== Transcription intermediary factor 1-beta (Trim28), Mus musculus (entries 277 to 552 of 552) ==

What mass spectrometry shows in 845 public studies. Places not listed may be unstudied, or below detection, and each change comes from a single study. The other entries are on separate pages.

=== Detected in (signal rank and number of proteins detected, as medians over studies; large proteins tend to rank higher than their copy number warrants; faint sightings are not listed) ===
- primary hepatocytes; #1000 of 4900 (2 studies, 710 to 1300)
- full-grown oocytes; #820 of 3200 (2 studies, 680 to 960)
- hypothalamus; #910 of 3900 (9 studies, middle half 810 to 1300)
- aortic arch; #640 of 1900 (2 studies, 310 to 970)
- liver-recruited macrophages; #1000 of 4600 (1 study)
- colonic mucus; #580 of 1500 (1 study)
- kidney abscess (Mus musculus with Staphylococcus aureus); #690 of 2100 (1 study)
- aortic root; #740 of 2400 (1 study)
- C2C12 myoblasts; #620 of 1700 (1 study)
- heart endothelial cells; #440 of 820 (1 study)
- MC3T3 cells; #340 of 480 (1 study)
- metaphase II oocytes; #620 of 1600 (1 study)
- hippocampal slice culture; #650 of 1800 (1 study)
- mixed forebrain culture; #890 of 3300 (1 study)
- intestinal dendritic cells; #370 of 580 (1 study)
- oocytes; #830 of 2800 (6 studies, 300 to 1900)
- muscle; #940 of 3500 (2 studies, 920 to 970)
- kidney; #1200 of 5200 (24 studies, middle half 820 to 1300)
- right atrium; #1200 of 5500 (2 studies, 1100 to 1300)
- small intestine epithelium; #1100 of 4200 (2 studies, 810 to 1300)
- left atrium; #1200 of 5300 (2 studies, 1100 to 1300)
- hippocampus; #1100 of 4300 (40 studies, middle half 850 to 1200)
- cerebral microvessels; #810 of 2300 (1 study)
- suprachiasmatic nucleus; #660 of 1500 (1 study)
- bone marrow-derived dendritic cells; #920 of 2900 (2 studies, 730 to 1100)
- aorta; #1100 of 4000 (4 studies, 760 to 1300)
- prostate; #960 of 3100 (2 studies, 900 to 1000)
- liver; #1200 of 4800 (88 studies, middle half 960 to 1400)
- heart left ventricle; #1200 of 4600 (4 studies, 310 to 1800)
- brainstem; #1300 of 5000 (2 studies, 780 to 1800)
- visceral adipose tissue; #1400 of 6300 (2 studies, 1100 to 1800)
- Renca cells; #560 of 920 (1 study)
- Purkinje cells; #950 of 2600 (1 study)
- subcutaneous adipose tissue; #1500 of 6200 (2 studies, 1100 to 1900)
- epididymal white adipose tissue; #1300 of 4800 (5 studies, 570 to 1800)
- bone marrow-derived dendritic cells (Mus musculus with Murine coronavirus); #1000 of 2600 (1 study)
- circle of Willis; #1200 of 4000 (1 study)
- synovial fluid; #880 of 2000 (1 study)
- cornea; #670 of 1100 (1 study)
- cortex; #1200 of 3400 (4 studies, 410 to 2200)
- ascites; #820 of 1500 (2 studies, 650 to 990)
- corpus callosum; #1500 of 5100 (2 studies, 1500 to 1600)
- motor cortex; #990 of 2100 (1 study)
- nucleus accumbens; #960 of 1900 (3 studies, 630 to 1300)
- spinal cord; #1300 of 3300 (5 studies, 840 to 1700)
- tendon; #1200 of 3000 (2 studies, 880 to 1600)
- brown adipose tissue; #1500 of 4600 (9 studies, middle half 1400 to 1800)
- heart; #1400 of 4000 (30 studies, middle half 1100 to 1800)
- right ventricle; #1600 of 4900 (3 studies, 1400 to 2000)
- soleus muscle; #1600 of 4500 (6 studies, 1300 to 1900)
- skeletal muscle; #1400 of 3700 (10 studies, middle half 1200 to 1800)
- reticulocytes; #1200 of 2500 (1 study)
- cardiomyocytes; #1800 of 5800 (2 studies, 1300 to 2400)
- lens fiber cells; #1200 of 2300 (1 study)
- left ventricle; #1700 of 4900 (4 studies, 1300 to 2100)
- nucleus pulposus; #1600 of 4300 (1 study)
- muscle-tendon junction; #1400 of 3400 (1 study)
- sperm; #1700 of 4600 (2 studies, 1200 to 2200)
- blood plasma; #1300 of 2400 (1 study)
- ear dermis; #1200 of 2000 (1 study)
- superior mesenteric artery; #1300 of 2400 (1 study)
- ventral tegmental area; #1500 of 3200 (1 study)
- tibialis anterior muscle; #1500 of 3000 (1 study)
- back skin dermis; #1200 of 1900 (1 study)
- rectus femoris muscle; #1500 of 2700 (1 study)
- medial prefrontal cortex; #1400 of 2400 (1 study)
- kidney cortex; #1200 of 1800 (1 study)
- heart infarct border zone; #1600 of 2900 (1 study)
- kidney tubules; #2300 of 6100 (2 studies, 2000 to 2700)
- quadriceps muscle; #2100 of 4700 (2 studies, 1700 to 2600)
- gastrocnemius muscle; #2000 of 4100 (3 studies, 1800 to 2500)
- mammary xenograft tumor (Homo sapiens with Mus musculus); #5300 of 8300 (1 study)

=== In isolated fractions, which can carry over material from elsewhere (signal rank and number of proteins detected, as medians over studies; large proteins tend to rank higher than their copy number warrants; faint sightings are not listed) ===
- early differentiated embryonic stem cells, chromatin; #11 of 4200 (1 study)
- C2C12 cells, nucleus; #25 of 5800 (1 study)
- embryonic stem cells, cytosol; #19 of 3300 (1 study)
- embryonic stem cells, chromatin; #22 of 3400 (6 studies, 4 to 81)
- embryonic stem cells, nucleus; #24 of 4200 (3 studies, 5 to 31)
- epiblast stem cells, chromatin; #27 of 4000 (1 study)
- embryonic stem cells, ribosome pellet; #15 of 730 (1 study)
- embryonic stem cells, nuclear extract; #32 of 3200 (2 studies, 19 to 46)
- brain, pericentric heterochromatin; #46 of 2800 (1 study)
- embryonic stem cells, ribosome-associated proteins; #30 of 730 (1 study)
- brain, nucleus; #66 of 3100 (1 study)
- stem cells, chromatin; #100 of 4300 (1 study)
- pancreas, soluble fraction; #110 of 4000 (1 study)
- embryonic fibroblasts, chromatin gradient fraction 2; #80 of 1900 (1 study)
- embryonic fibroblasts, chromatin gradient fraction 4; #89 of 1900 (1 study)
- embryonic fibroblasts, chromatin gradient fraction 3; #66 of 990 (1 study)
- iKras PDAC cells, OOPS organic phase; #110 of 2600 (1 study)
- embryonic stem cells, mitotic chromosomes; #130 of 3100 (1 study)
- embryonic fibroblasts, chromatin gradient fraction 5; #55 of 570 (1 study)
- pluripotent stem cells, chromatin; #190 of 5600 (1 study)
- neocortex, 80S ribosomes; #140 of 2200 (1 study)
- neocortex, polysomes; #130 of 2000 (1 study)
- iKras PDAC cells, RNA-bound proteins (OOPS interface); #140 of 2200 (1 study)
- liver, nucleus; #170 of 2800 (1 study)
- testis, 80S ribosomes; #120 of 1400 (1 study)
- retina outer nuclear layer, outer nuclear layer; #200 of 3200 (1 study)
- MC38 cells, culture medium; #150 of 1800 (1 study)
- liver, pericentric heterochromatin; #170 of 2100 (1 study)
- bone marrow, cytoplasm; #330 of 7300 (1 study)
- mesothelial cells, membranes; #360 of 6000 (1 study)
- SCLC cells, extracellular vesicles; #230 of 2300 (1 study)
- MIN6 cells, culture medium; #160 of 1100 (1 study)
- forebrain excitatory neurons, nucleus; #250 of 2100 (1 study)
- pancreatic cancer cell lines, culture medium; #140 of 650 (1 study)
- bone marrow, membranes; #510 of 8500 (1 study)
- small intestinal epithelial cells, membranes; #470 of 6400 (1 study)
- 8661 pancreatic cancer cells, culture medium; #310 of 2600 (1 study)
- small intestinal epithelial cells, cytosol; #470 of 4900 (1 study)
- bone marrow neutrophils, neutrophil extracellular traps; #500 of 4600 (1 study)
- C2C12 cells, cytoplasm; #630 of 6900 (1 study)
- embryonic fibroblasts, membranes; #470 of 3700 (1 study)
- hepatocytes, culture medium; #280 of 1400 (1 study)
- induced regulatory T cells, cell surface; #380 of 2400 (1 study)
- hepatic stellate cells, cytosol; #440 of 3100 (1 study)
- cortical cultures, culture medium (Mus musculus with Human alphaherpesvirus 1); #400 of 2600 (1 study)
- primary myoblasts, cytoplasm; #500 of 3800 (1 study)
- splenic dendritic cells, intracellular compartment; #310 of 1500 (1 study)
- frontal cortex, synaptosomes; #450 of 3000 (1 study)
- mesothelial cells, cytosol; #590 of 4200 (1 study)
- dental epithelium, nucleus; #400 of 2000 (1 study)
- intestinal organoids, mitochondria; #480 of 2700 (1 study)
- embryonic stem cells, acid-extracted histones; #320 of 1200 (1 study)
- brain microvessels, microvascular fragments; #900 of 9100 (1 study)
- RAW264.7 cells, phagosomes; #500 of 2800 (1 study)
- hepatic stellate cells, membranes; #590 of 3900 (1 study)
- pachytene/diplotene/diakinesis spermatocytes, chromatin; #440 of 2000 (1 study)
- Engelbreth-Holm-Swarm sarcoma, extracellular matrix; #400 of 1600 (1 study)
- cortical neuron soma, soma; #760 of 5800 (1 study)
- hippocampus, cytosol; #880 of 7800 (1 study)
- J774 macrophages, light membranes; #570 of 3100 (1 study)
- bone marrow neutrophils, neutrophil extracellular traps (Mus musculus with SFTS virus); #660 of 4200 (1 study)
- reprogrammed hepatocytes, culture medium; #430 of 1700 (1 study)
- liver, post-nuclear supernatant; #660 of 3800 (1 study)
- cortical cultures, culture medium; #540 of 2500 (1 study)
- cancer-associated fibroblasts, culture medium; #630 of 3400 (1 study)
- cerebral cortex, cytosol; #980 of 8200 (1 study)
- brain endothelial cells, extracellular vesicles; #790 of 4900 (1 study)
- heart left ventricle, soluble fraction; #890 of 5500 (1 study)
- retina, membranes; #620 of 2600 (2 studies, 180 to 1100)
- leptotene/zygotene spermatocytes, chromatin; #500 of 1700 (1 study)
- GT1-7 cells, mitochondria; #730 of 3400 (1 study)
- pancreatic cancer cells, culture medium; #660 of 2800 (1 study)
- cerebral cortex, synaptoneurosomes; #1200 of 8600 (1 study)
- astrocytes, culture medium; #790 of 3400 (1 study)
- T-cell blasts, exosomes; #780 of 3100 (1 study)
- liver, extracellular matrix; #750 of 2800 (1 study)
- MH-S cells, extracellular vesicles; #920 of 4300 (1 study)
- GT1-7 cells, light organelle pellet; #850 of 3500 (1 study)
- lung, nuclear extract; #1400 of 7400 (1 study)
- spinal cord, insoluble fraction; #1000 of 3800 (1 study)
- liver, nuclear extract; #1300 of 6500 (1 study)
- E0771 LM2 cells, plasma membrane; #1000 of 3300 (1 study)
- brown adipose tissue, mitochondria; #1200 of 4300 (1 study)
- liver, cytoplasm; #1500 of 6600 (1 study)
- gastrocnemius muscle, soluble fraction; #1200 of 4300 (1 study)
- kidney, nuclear extract; #1700 of 7200 (1 study)

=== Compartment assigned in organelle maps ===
- nucleus; liver, RAW264.7 cells

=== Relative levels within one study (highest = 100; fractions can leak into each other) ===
- blastocyst 100, morula 31, 8-cell embryo 12, 4-cell embryo 9, down to germinal vesicle oocytes 1
- spleen 100, cerebellum 65, telencephalon 58, skeletal muscle 46, down to liver 30
- intestinal crypt (Paneth cell-enriched) 100, intestinal villus 61, intestinal smooth muscle 43
- thymus 100, spleen 70, lung 11, kidney 1
- blastocyst 100, morula 61, 8-cell embryo 42, MII oocytes 30, down to late 2-cell embryo 27
- brain pericentric heterochromatin 100, brain nucleus 55, liver pericentric heterochromatin 26, liver nucleus 19
- tendon 100, muscle-tendon junction 47, skeletal muscle 36
- microglia 100, cultured microglia 37, BV-2 cells 22
- large intestine 100, spleen 83, bone marrow 79, stomach 66, down to heart 36
- paw skin 100, dorsal spinal cord 84, dorsal root ganglion 47, sciatic nerve 39
- fractions of neural stem cells: nucleus 100, cytosol 56, whole 47
- fractions of 4T1 cells: small extracellular vesicles 100, large extracellular vesicles 54, blebbisomes 52, 2800 g pellet 20

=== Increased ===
- trametinib plus nintedanib (3 days) vs untreated — secreted proteins in concentrated culture supernatant of mouse 9091 pancreatic cancer cells — 2.3x (n=3)
- trametinib plus nintedanib (7 days) vs untreated — secreted proteins in concentrated culture supernatant of mouse 9091 pancreatic cancer cells — 2.7x (n=3)
- high-fat diet vs regular chow diet, 6 months — aorta of Ldlr-deficient mice — 1.6x (n=4)
- blastocyst vs full-grown oocyte — blastocysts from C57BL/6J female x PWK/PhJ male mice, cultured in vitro from 8-cell embryos vs full-grown oocytes of C57BL/6J female mice — 21x (n=2)
- neonatal vs normal-hearing adult — cochleae of male BALB/c mice vs cochleae of adult male BALB/c mice — 2x (n=3)
- 8 weeks high-fat diet vs 8 weeks regular chow — epididymal visceral white adipose tissue of mice — 1.9x (n=5)
- 4 weeks high-fat diet then 4 weeks chow vs 8 weeks regular chow — epididymal visceral white adipose tissue of mice — 1.7x (n=5)
- unilateral ureteral obstruction vs sham operation — kidney of adult mice — 22x (n=5)
- Pkd1nl/nl vs wild type — extracted fraction of kidneys from mice — 7.1x (n=4)
- MYC-driven hepatocellular carcinoma (MYC on) vs normal liver (MYC off) — liver of LAP-tTA/tetO-MYC mice — 3.1x (n=9)
- morula vs 8-cell embryo — mouse oocytes and pre-implantation embryos, zona pellucida removed — 2.5x (n=2)
- Pkp2 conditional knockout vs control — right ventricle of mice — 1.5x (n=5)
- spared nerve injury vs sham surgery, 14 days after — sciatic nerve of 4-week-old male mice — 1.8x (n=6)
- smooth muscle-specific LRP1 knockout vs wild type — superior mesenteric artery of 14-week-old mice — 1.7x (n=4)
- corneal abrasion (18 h) vs basal, in Pax6+/+ mice — tears of adult female mice — 1.7x (n=5)

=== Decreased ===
- 4 weeks vs 1 week of age — brain of C57BL/6J mice — 2.3x (n=9)
- C. rodentium-attached vs non-attached cells, wild-type infection at 6 dpi — EpCAM+ colonic epithelial cells sorted from distal colon of C57BL/6 mice — 1.3x (n=3)
- 72 h vs 0 h — mouse embryonic stem cell-derived gastruloids — 1.8x (n=3)
- 96 h vs 0 h — mouse embryonic stem cell-derived gastruloids — 1.6x (n=3)
- 120 h vs 0 h — mouse embryonic stem cell-derived gastruloids — 1.6x (n=3)
- day 4 neutrophils vs day 0 progenitors, control cells — neutrophils differentiated from mouse Hoxb8 cells for 4 days vs mouse Hoxb8 cell-derived progenitors, before differentiation — 1.9x (n=3)
- differentiated enterocyte-like state (Wnt inhibition with IWP-2) vs crypt-like state (Wnt stimulation with CHIR99021) — mini-gut organoids grown from mouse Lgr5+ intestinal stem cells in Matrigel — 1.5x (n=3)
- differentiated (Wnt inhibition, IWP-2) vs crypt-like (Wnt stimulation, CHIR99021) — mini-gut organoids grown in Matrigel from mouse Lgr5+ intestinal stem cells — 1.5x (n=3)
- 4 weeks vs 1 week of age — kidney of C57BL/6J mice — 3.5x (n=10)
- postnatal day 1 vs embryonic day 15.5, wild type — whole lenses of postnatal day 1 C57BL/6J mice vs whole lenses of embryonic day 15.5 C57BL/6J mice — 1.5x (n=3)
- postnatal day 30 vs postnatal day 1, wild type — whole lenses of postnatal day 30 C57BL/6J mice vs whole lenses of postnatal day 1 C57BL/6J mice — 1.3x (n=3)
- 4 weeks vs 1 week of age — liver of C57BL/6J mice — 2.4x (n=10)
- IgE, IL-4 and IL-33 vs untreated — cultured primary mouse mast cells — 1.5x (n=4)
- day 21 vs day 7 of osteogenic differentiation — matrix vesicles isolated from extracellular matrix of MC3T3-E1 mouse osteoblast cultures — 3.9x (n=3)
- postnatal day 15 vs day 10 — oocytes isolated from mouse ovaries — 1.7x (n=6)
- beta-cell Vps41 knockout vs floxed control — pancreatic islets of female mice — 1.7x (n=3)
- beta-cell Atg7 knockout vs littermate control — islets of Langerhans from young adult mice — 1.3x (n=3)
- 14-week-old vs 4-week-old females — sciatic nerve of C57BL/6J mice — 1.5x (n=3)
- cold (5 °C) vs thermoneutral (30 °C), 3 weeks — subcutaneous white adipose tissue of male C57BL/6J mice — 1.6x (n=5)
- NHWD870 (4 mg/kg, 3 weeks) vs untreated — testis of six-week-old male C57 mice — 1.4x (n=3)

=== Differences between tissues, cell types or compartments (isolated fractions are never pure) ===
- isolated brain endothelial cells vs full brain tissue — Mus musculus — 1.7x higher (n=4)
- cerebellum vs hippocampus, males — Mus musculus synaptic membranes — 2x higher (n=4)
- cerebellum vs frontal cortex — Mus musculus — 1.5x higher (n=8)
- GFP-positive interneurons vs GFP-negative cells, both sham — Mus musculus — 1.9x higher (n=6)
- dentate gyrus granule cells vs CA pyramidal cells — Mus musculus — 2x higher (n=2)
- dorsal spinal cord vs dorsal root ganglia — Mus musculus — 1.8x higher (n=6)
- crypt region (Paneth cell-enriched) vs smooth muscle — laser-capture microdissected regions of mouse small intestine — 2.3x higher (n=3)
- villi vs crypts, both pair-fed — Mus musculus — 2.3x lower (n=7)
- kidney vs brain — Mus musculus — 1.4x lower (n=2)
- kidney vs brain — Mus musculus — 1.3x lower (n=2)
- abscess vs cortex, 4 days post infection — Mus musculus — 2.8x higher (n=3)
- lung vs kidney — Mus musculus — 8x higher (n=3)
- lung vs liver — Mus musculus membranes — 5x higher (n=3)
- lung vs liver, ZT7 — Mus musculus nuclear extract — 1.5x lower (n=3)
- nucleus vs whole cell input — mouse neural stem cells — 2.1x higher (n=4)
- nucleus vs cytosol — mouse neural stem cells — 1.8x higher (n=4)
- outer nuclear layer vs photoreceptor segments, in control mice — Mus musculus — 7.4x higher (n=6)
- TIS vs parental cell lysate — Mus musculus T-cell blasts — 5.3x lower (n=3)
- TIS vs parental cell lysate — Mus musculus T-cell blasts — 9.1x lower (n=3)
- exosomes vs parental cell lysate — Mus musculus T-cell blasts — 2.1x lower (n=3)
- tendon vs central muscle — soleus muscle of mice, dissected into parts — 2.7x higher (n=4)
- tendon vs muscle-tendon junction — soleus muscle of mice, dissected into parts — 1.9x higher (n=4)

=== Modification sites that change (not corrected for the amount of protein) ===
- S23 phosphorylation (Q62318): 32 °C vs 37 °C, both in 350 mOsm/l medium — quiescent primary lung fibroblasts from mice, grown to confluence in culture — 1.4x higher (n=2)
- S26 phosphorylation (Q62318): JAK2 V617F vs wild-type JAK2, both untreated — mouse Ba/F3 pro-B cells expressing JAK2 — 5.1x higher (n=4)
- S438 phosphorylation (Q62318): 4OHT induction of cRAF-ErT2 (2 h) vs non-induced, both with DMSO — Erk1-knockout, Erk2-null mouse embryonic stem cells expressing analogue-sensitive Erk2 Q103A and inducible cRAF-ErT2 — 1.7x higher (n=3)
- S438 phosphorylation (UID48859): 1 Gy X-rays vs unirradiated, 4 h after irradiation, in Xrcc5 (Ku80) knockout cells — Xrcc5 (Ku80) knockout mouse IB10 embryonic stem cells — 2.7x higher (n=4)
- S438 phosphorylation (Q62318): pilocarpine-induced status epilepticus vs mock treatment, both 4 h after, diazepam given to both — hippocampus of adult male C57BL/6N mice — 1.6x higher (n=4)
- S441 phosphorylation (Q62318): cisplatin (5 µM, 4 h) vs untreated — mouse embryonic stem cells grown in SILAC medium — 3.1x higher (n=6)
- S471 phosphorylation (Q62318): pilocarpine-induced status epilepticus vs mock treatment, both 4 h after, diazepam given to both — hippocampus of adult male C57BL/6N mice — 1.3x higher (n=4)
- S473 phosphorylation (Q62318): insulin stimulation vs no insulin, both untreated — 3T3-L1 adipocytes differentiated in culture from fibroblasts — 1.9x higher (n=4)
- S473 phosphorylation (Q62318): insulin (100 nM, 10 min) vs no insulin, in control cells — mouse 3T3-L1 adipocytes differentiated in culture — 3x higher (n=6)
- S473 phosphorylation (Q62318): insulin (100 nM, 10 min) vs no insulin, in dexamethasone-treated cells — mouse 3T3-L1 adipocytes differentiated in culture — 2.5x higher (n=4)
- S473 phosphorylation (Q62318): insulin (100 nM, 10 min) vs no insulin, in TNF-treated cells — mouse 3T3-L1 adipocytes differentiated in culture — 1.9x higher (n=4)
- S473 phosphorylation (Q62318): insulin (100 nM, 10 min) vs no insulin, in MPQ-treated cells — mouse 3T3-L1 adipocytes differentiated in culture — 3.3x higher (n=4); this study has 4 more such comparisons
- S473 phosphorylation (Q62318): ruxolitinib and EPO vs EPO alone, wild-type JAK2 — mouse Ba/F3 pro-B cells expressing JAK2 — 2.4x lower (n=4)
- S473 phosphorylation (Q62318): etoposide (0.5 µM, 4 h) vs untreated — mouse embryonic stem cells grown in SILAC medium — 2.2x higher (n=2)
- S473 phosphorylation (Q62318): enalapril and metoprolol vs saline, in sham-operated mice — left ventricle tissue of adult mice — 4.1x lower (n=6)
- S473 phosphorylation (Q62318): high KCl (56 mM, 5 min) vs low KCl (5.6 mM, 5 min) — cultured hippocampal neurons from mouse embryos (DIV21) — 1.7x higher (n=4)
- S473 phosphorylation (Q62318): pilocarpine-induced status epilepticus vs mock treatment, both 4 h after, diazepam given to both — hippocampus of adult male C57BL/6N mice — 1.6x higher (n=4)
- S473 phosphorylation (Q62318): 32 °C vs 37 °C, both in 350 mOsm/l medium — quiescent primary lung fibroblasts from mice, grown to confluence in culture — 1.7x lower (n=2)
- S489 phosphorylation (Q62318): insulin (100 nM, 10 min) vs no insulin, in control cells — mouse 3T3-L1 adipocytes differentiated in culture — 5.5x higher (n=6)
- S489 phosphorylation (Q62318): insulin (100 nM, 10 min) vs no insulin, in dexamethasone-treated cells — mouse 3T3-L1 adipocytes differentiated in culture — quantified only in dex insulin (n=4)
- S489 phosphorylation (Q62318): insulin (100 nM, 10 min) vs no insulin, in TNF-treated cells — mouse 3T3-L1 adipocytes differentiated in culture — 4.3x higher (n=4)
- S489 phosphorylation (Q62318): insulin (100 nM, 10 min) vs no insulin, in antimycin A-treated cells — mouse 3T3-L1 adipocytes differentiated in culture — 3.6x higher (n=4); this study has 2 more such comparisons
- S489 phosphorylation (Q62318): etoposide (0.5 µM, 4 h) vs untreated — mouse embryonic stem cells grown in SILAC medium — 1.9x lower (n=2)
- S489 phosphorylation (Q62318): 32 °C vs 37 °C, both in 350 mOsm/l medium — quiescent primary lung fibroblasts from mice, grown to confluence in culture — 1.6x lower (n=2)
- S501 phosphorylation (Q62318): EPO vs untreated, wild-type JAK2 — mouse Ba/F3 pro-B cells expressing JAK2 — 5.1x lower (n=4)
- S501 phosphorylation (Q62318): ruxolitinib and EPO vs EPO alone, wild-type JAK2 — mouse Ba/F3 pro-B cells expressing JAK2 — 7.3x higher (n=4)
- S501 phosphorylation (Q62318): Ybx1 shRNA knockdown vs non-targeting shRNA — mouse Ba/F3 pro-B cells expressing JAK2 V617F — 1.7x higher (n=4)
- S501 phosphorylation (Q62318): quizartinib (24 h) vs untreated — mouse Ba/F3 cells expressing FLT3-ITD with the insertion in the juxtamembrane domain — 3x higher (n=4)
- S501 phosphorylation (Q62318): etoposide (0.5 µM, 4 h) vs untreated — mouse embryonic stem cells grown in SILAC medium — 1.7x higher (n=2)
- S501 phosphorylation (UID48848): 0.1 Gy X-rays vs unirradiated, 0.5 h after irradiation — mouse IB10 embryonic stem cells — 2x higher (n=6)
- S501 phosphorylation (UID48848): 1 Gy X-rays vs unirradiated, 0.5 h after irradiation, in Xrcc5 (Ku80) knockout cells — Xrcc5 (Ku80) knockout mouse IB10 embryonic stem cells — 2.6x lower (n=4)
- S51 phosphorylation (Q62318): etoposide (0.5 µM, 4 h) vs untreated — mouse embryonic stem cells grown in SILAC medium — 1.5x lower (n=2)
- S594 phosphorylation (Q62318): JAK2 V617F vs wild-type JAK2, both untreated — mouse Ba/F3 pro-B cells expressing JAK2 — 30x lower (n=4)
- S596 phosphorylation (Q62318): TNF vs untreated, both insulin-stimulated — mouse 3T3-L1 adipocytes differentiated in culture — 4.5x lower (n=4)
- S596 phosphorylation (Q62318): antimycin A vs untreated, both insulin-stimulated — mouse 3T3-L1 adipocytes differentiated in culture — 8.1x lower (n=4)
- S596 phosphorylation (Q62318): 32 °C vs 37 °C, both in 350 mOsm/l medium — quiescent primary lung fibroblasts from mice, grown to confluence in culture — 1.4x higher (n=2)
- S624 phosphorylation (Q62318): Ybx1 shRNA knockdown vs non-targeting shRNA — mouse Ba/F3 pro-B cells expressing JAK2 V617F — 1.5x higher (n=4)
- S752 phosphorylation (Q62318): JAK2 V617F vs wild-type JAK2, both untreated — mouse Ba/F3 pro-B cells expressing JAK2 — 1.8x higher (n=4)
- S752 phosphorylation (Q62318): quizartinib (24 h) vs untreated — mouse Ba/F3 cells expressing FLT3-ITD with the insertion in the juxtamembrane domain — 1.9x higher (n=4)
- S752 phosphorylation (Q62318): 32 °C vs 37 °C, both in 350 mOsm/l medium — quiescent primary lung fibroblasts from mice, grown to confluence in culture — 1.7x lower (n=2)
- S784 phosphorylation (Q62318): TNF vs untreated, both insulin-stimulated — mouse 3T3-L1 adipocytes differentiated in culture — 1.6x higher (n=4)
- S784 phosphorylation (Q62318): TNF vs untreated, both unstimulated — mouse 3T3-L1 adipocytes differentiated in culture — 1.7x higher (n=4)
- S784 phosphorylation (Q62318): JAK2 V617F vs wild-type JAK2, both untreated — mouse Ba/F3 pro-B cells expressing JAK2 — 1.9x higher (n=4)
- S784 phosphorylation (Q62318): EPO vs untreated, wild-type JAK2 — mouse Ba/F3 pro-B cells expressing JAK2 — 1.6x higher (n=4)
- S823 phosphorylation (Q62318): 72 h of epiblast-like cell induction vs untreated — mouse embryonic stem cells (E14TG2a) differentiated towards epiblast-like cells — 4.5x higher (n=4)
- S824 phosphorylation (Q62318): 72 h of epiblast-like cell induction vs untreated — mouse embryonic stem cells (E14TG2a) differentiated towards epiblast-like cells — 3.7x higher (n=4)
- T498 phosphorylation (UID138698): 0.1 Gy X-rays vs unirradiated, 0.5 h after irradiation — mouse IB10 embryonic stem cells — 2.8x higher (n=6)
- T97 phosphorylation (Q62318): 4OHT induction of cRAF-ErT2 (2 h) vs non-induced, both with DMSO — Erk1-knockout, Erk2-null mouse embryonic stem cells expressing analogue-sensitive Erk2 Q103A and inducible cRAF-ErT2 — 1.6x lower (n=3)